# Cd93 – Complement component C1q receptor, Mus musculus [O89103]

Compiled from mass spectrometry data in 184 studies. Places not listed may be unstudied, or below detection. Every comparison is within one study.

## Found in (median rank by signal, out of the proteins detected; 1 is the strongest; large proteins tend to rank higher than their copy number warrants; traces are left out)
- ascites: #380 of 1500 (2 studies, 260 to 490)
- lung: #800 of 5000 (21 studies, middle half 420 to 1200)
- IMG microglial cells: #1100 of 7700 (2 studies, 830 to 1300)
- cerebral microvessels: #620 of 2300 (1 study)
- blood plasma: #390 of 900 (8 studies, middle half 240 to 490)
- blood serum: #420 of 840 (3 studies, 330 to 480)
- amniotic fluid: #350 of 530 (1 study)
- bEnd.3 cells: #1100 of 5300 (2 studies, 500 to 1700)
- bone marrow pro/pre-B cells: #1000 of 4200 (1 study)
- liver sinusoidal endothelial cells: #1400 of 6500 (1 study)
- skeletal muscle: #1500 of 6500 (3 studies, 760 to 2500)
- cardiomyocytes: #1400 of 5500 (1 study)
- lung tumor: #1500 of 5500 (1 study)
- mast cells: #1800 of 6600 (1 study)
- brown adipose tissue: #1700 of 5000 (8 studies, middle half 1500 to 1900)
- AML cells: #1800 of 5600 (1 study)
- right ventricle: #1700 of 4900 (3 studies, 1600 to 1700)
- brain endothelial cells: #1700 of 4900 (2 studies, 1500 to 1900)
- left ventricle: #1700 of 4900 (4 studies, 1600 to 2000)
- heart: #1600 of 4000 (26 studies, middle half 1200 to 2000)
- heart left ventricle: #1600 of 4200 (5 studies, 800 to 2400)
- epididymal white adipose tissue: #2000 of 6200 (3 studies, 1700 to 2000)
- bronchoalveolar lavage fluid: #1100 of 1900 (2 studies, 490 to 1700)
- blood myeloid cells: #2000 of 6000 (1 study)
- cerebrospinal fluid: #1100 of 1900 (3 studies, 1100 to 1200)
- soleus muscle: #1900 of 4800 (5 studies, 1300 to 2900)
- cardiac outflow tract: #2200 of 6200 (1 study)
- right atrium: #2000 of 5500 (2 studies, 2000 to 2100)
- gonadal white adipocytes: #2500 of 7600 (1 study)
- intestine: #2500 of 7800 (2 studies, 1400 to 3600)
- subcutaneous adipose tissue: #2700 of 8700 (1 study)
- peritoneal macrophages: #2400 of 6800 (1 study)
- bone marrow-derived macrophages: #2400 of 6200 (7 studies, 1600 to 3000)
- femur: #2400 of 6200 (1 study)
- pelvis: #2400 of 6100 (1 study)
- kidney glomerulus: #2900 of 8800 (1 study)
- calvaria: #2100 of 4600 (1 study)
- heart infarct border zone: #1700 of 2900 (1 study)
- adipose tissue: #2600 of 6500 (1 study)
- peripheral nerve: #1800 of 2900 (1 study)
- visceral adipose tissue: #2600 of 6300 (2 studies, 2500 to 2700)
- embryo head: #2800 of 7400 (1 study)
- tibialis anterior muscle: #1800 of 3000 (1 study)
- forearm bone: #2700 of 6400 (1 study)
- bone marrow inflammatory monocytes: #2700 of 6700 (1 study)
- left atrium: #2600 of 5300 (2 studies, 2300 to 2900)
- subcutaneous white adipose tissue: #2800 of 6100 (3 studies, 2800 to 4000)
- quadriceps muscle: #2500 of 4700 (2 studies, 2200 to 2800)
- thoracic aorta: #3300 of 7900 (1 study)
- ovary: #3100 of 6900 (2 studies, 2700 to 3500)
- immortalized bone marrow-derived macrophages: #2800 of 5600 (2 studies, 2800 to 2900)
- stomach: #3500 of 8000 (2 studies, 2500 to 4500)
- hematopoietic progenitor cells: #3300 of 6600 (1 study)
- kidney: #3300 of 6700 (11 studies, middle half 2300 to 4200)
- bone marrow monocytes: #2600 of 4100 (1 study)
- diaphragm: #3200 of 6100 (1 study)
- mammary xenograft tumor (Homo sapiens with Mus musculus): #3700 of 8100 (1 study)
- lineage-negative bone marrow cells: #2700 of 4000 (1 study)
- blood progenitor cells: #4000 of 8300 (1 study)
- peritoneal exudate cells: #3100 of 4700 (1 study)
- bone marrow: #4000 of 7600 (2 studies, 3900 to 4100)
- preosteoclasts: #3400 of 5600 (1 study)
- pancreas: #3400 of 5300 (2 studies, 1800 to 5000)
- somites: #4100 of 7500 (1 study)
- spleen: #4300 of 8200 (6 studies, 3300 to 5000)
- brain: #4600 of 9200 (2 studies, 3900 to 5200)
- embryonic fibroblasts: #4600 of 8800 (1 study)
- gonadal adipose tissue: #4000 of 6400 (1 study)
- neuroblastoma tumor: #4600 of 8200 (2 studies, 2800 to 6500)
- cytotoxic T cells: #4200 of 6800 (3 studies, 3400 to 4400)
- colon: #5000 of 8800 (3 studies, 4900 to 5100)
- anterior presomitic mesoderm: #4700 of 7500 (1 study)
- liver: #4500 of 6800 (7 studies, 2900 to 6000)
- thymus: #5000 of 8000 (1 study)
- testis: #5700 of 9600 (2 studies, 4500 to 7000)
- cerebral cortex: #6000 of 8600 (1 study)

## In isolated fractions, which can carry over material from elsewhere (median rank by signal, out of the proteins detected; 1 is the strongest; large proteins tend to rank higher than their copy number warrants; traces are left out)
- bone marrow-derived macrophages, phagosomes: #100 of 2100 (1 study)
- small intestinal epithelial cells, membranes: #200 of 6400 (1 study)
- dermal microvascular endothelial cells, extracellular vesicles: #220 of 3300 (1 study)
- gonadal white adipocytes, culture medium: #560 of 6900 (1 study)
- lung, nuclear extract: #650 of 7400 (1 study)
- brain endothelial cells, culture medium: #350 of 2000 (1 study)
- heart, mitochondria: #510 of 3000 (1 study)
- small intestinal epithelial cells, cytosol: #780 of 4900 (1 study)
- bone marrow, membranes: #1100 of 8500 (1 study)
- bone marrow-derived dendritic cells, phagosomes: #660 of 2300 (1 study)
- heart left ventricle, soluble fraction: #1600 of 5500 (1 study)

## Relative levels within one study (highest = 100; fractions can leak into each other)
- lung 100
- lung 100, heart 17, bone marrow 16, subcutaneous white adipose tissue 15, down to large intestine 3
- fractions of neural stem cells: nucleus 100, whole 66, cytosol 26

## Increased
- splenic follicular B cells from mice, sorted and activated in culture with anti-IgM and IL-4 for 24 h; Myc knockout vs control: 2× (n=3)
- splenic CD23+ B cells from mice, purified and stimulated in vitro; TLR9 ligand added vs none, in wild-type B cells stimulated with anti-IgM and anti-CD40: 6.2× (n=4)
- splenic CD23+ B cells from mice, purified and stimulated in vitro; TLR9 ligand added vs none, in Rock1 knockout B cells stimulated with anti-IgM and anti-CD40: 6.8× (n=4)
- cytoplasmic fraction of bone marrow cells from INR leukemic mice co-cultured with bone marrow endothelial cells; Compound 27 Elovl1 inhibitor (5 days) vs vehicle: 2.4× (n=3)
- bone marrow-derived macrophages differentiated in vitro with M-CSF from C57BL/6J mice; LPS plus dexamethasone vs LPS alone (24 h): 2.2× (n=4)
- interscapular brown adipose tissue of mice; high-fat diet vs normal chow diet: 1.3× (n=4)
- brown adipose tissue of adult male C57BL/6J mice; diet-induced obesity (high-fat diet) vs normal chow control: 2.4× (n=6)
- decellularized extracellular matrix of colon from mice; DSS colitis day 10 vs healthy: 1.9× (n=5)
- decellularized extracellular matrix of colon from mice; DSS colitis day 38 vs healthy: 2.6× (n=5)
- conditioned Opti-MEM medium (secretome) of doxycycline-induced Cas9 mouse embryonic fibroblasts; Dmxl1 and Dmxl2 double knockout vs control sgRNA: 3.3× (n=5)
- neutrophils differentiated from mouse Hoxb8 cells for 4 days vs mouse Hoxb8 cell-derived progenitors, before differentiation; day 4 neutrophils vs day 0 progenitors, control cells: 1.9× (n=3)
- inguinal white adipose tissue of adult male C57BL/6J mice; high-fat diet-induced obesity vs chow-fed control: 2.1× (n=5)
- kidney of adult male C57BL/6 mice; sepsis-associated acute kidney injury vs sepsis without kidney injury, both 24 h after LPS: 1.9× (n=6)
- kidney of male mice; ischemia-reperfusion injury vs sham, both on control diet: 1.6× (n=3)
- Lin-negative leukemia stem cells sorted from spleens of leukemic mice; Slc6a6 (TauT) knockout vs wild type: 2.9× (n=5)
- liver of mice; CDAHFD vs regular chow: 2.1× (n=6)
- liver of mice fed a choline-deficient, L-amino acid-defined, high-fat diet; CGI-58 ASO vs control ASO, both on CDAHFD: 1.8× (n=6)
- right ventricle of adult mice; chronic hypoxia vs standard chow diet (normoxia): 1.8× (n=4)
- right ventricle of adult mice; chronic hypoxia added to high-fat diet and L-NAME vs high-fat diet and L-NAME alone: 1.7× (n=5)
- murine T cells; hypoxia vs normoxia, wild type: 2.5× (n=4)
- 24 h urine collections from adult LRP2(fl/fl);apoE-Cre mice; proximal tubule megalin deletion vs Cre-negative control, before cardiac arrest and CPR: 6.7× (n=2)
- in vitro-expanded IL-17-producing γδ T cells from mouse lymph nodes; IL-1β and IL-23 (psoriatic) vs IL-7 alone (homeostatic): 1.7× (n=12)

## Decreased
- amniotic fluid of mouse fetuses; day 17 vs day 15: 5× (n=3)
- whole aorta of Srf-floxed mice treated with tamoxifen; smooth muscle Srf knockout vs Cre-negative control: 1.6× (n=6)
- blood plasma of haptoglobin-knockout mice; 5 days after Trypanosoma brucei brucei infection vs before infection, in haptoglobin-knockout mice: 1.9× (n=4)
- blood plasma of haptoglobin-knockout mice; 12 days after Trypanosoma brucei brucei infection vs before infection, in haptoglobin-knockout mice: 2.7× (n=3)
- bone marrow-derived macrophages differentiated in vitro with M-CSF from C57BL/6J mice; LPS (10 ng/ml, 24 h) vs untreated: 3× (n=4)
- 20,000×g organelle pellet of bone marrow-derived macrophages from mice; Spg11 knockout vs wild type, both after LPS priming and intracellular LPS: 1.9× (n=4)
- sorted CD45-intermediate B220-intermediate IgM-negative pro- and pre-B cell precursors from bone marrow of mice; leukemia with heterozygous mutant IL7R vs control pro/pre-B cells: 2× (n=3)
- brain of C57BL/6J mice; 4 weeks vs 1 week of age: 2.1× (n=9)
- brain of C57BL/6J mice; 8 weeks vs 4 weeks of age: 1.6× (n=10)
- cultured dorsal root ganglion explants of adult wild-type mice; oxaliplatin (25 uM, 48 h) vs vehicle: 1.5× (n=4)
- medium conditioned for 24 h by gonadal white adipose tissue adipocytes from high-fat-diet-fed mice; medium from Atg7 knockout adipocytes vs medium from wild type adipocytes, both on high-fat diet: 2× (n=4)
- NP-40 soluble fraction of left ventricles of 14-17 week old mice; Rbm20 R636Q knock-in vs wild type: 1.5× (n=6)
- immortalized adult-derived mouse microglial (IMG) cells; LPS (24 h) vs untreated, in wild type cells: 3.3× (n=3)
- immortalized adult-derived mouse microglial (IMG) cells; interleukin-4 (24 h) vs untreated, in Kdm5b knockout cells: 1.7× (n=3)
- immortalized adult-derived mouse microglial (IMG) cells; LPS (24 h) vs untreated, in Kdm5b knockout cells: 3.5× (n=3)
- kidney of C57BL/6J mice; 4 weeks vs 1 week of age: 2.1× (n=10)
- lung of adult C57BL/6J mice; bleomycin (21 days) vs PBS, in wild type: 1.5× (n=3)
- cell-surface proteins captured from mouse M1 myeloid leukemia cells; MARCH1 overexpression vs control vector: quantified only in control (n=5)
- macrophages differentiated in culture from mouse Hoxb8 progenitors with M-CSF; LPS (100 ng/ml, 24 h) vs untrained: 3.9× (n=4)
- macrophages differentiated in culture from mouse Hoxb8 progenitors with M-CSF; poly(I:C) (10 µg/ml, 24 h) vs untrained: 4.9× (n=4)
- primary hepatocytes isolated from liver of adult male C57BL/6NTac mice and 2D-cultured vs liver of adult male C57BL/6NTac mice; 24 h 2D culture of primary hepatocytes vs whole liver: quantified only in Liver (n=8)

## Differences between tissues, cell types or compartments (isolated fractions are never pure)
- Mus musculus; brain capillary fraction vs whole brain lysate: 4× higher (n=4)
- Mus musculus; kidney vs brain: 1.3× higher (n=2)
- Mus musculus nuclear extract; kidney vs liver, ZT4: quantified only in Kidney ZT4 (n=3)
- heart tissue of mice; left atrium vs left ventricle: 1.9× lower (n=3)
- Mus musculus; lung vs kidney: quantified only in lung (n=3)
- mouse neural stem cells; nucleus vs cytosol: 3.7× higher (n=4)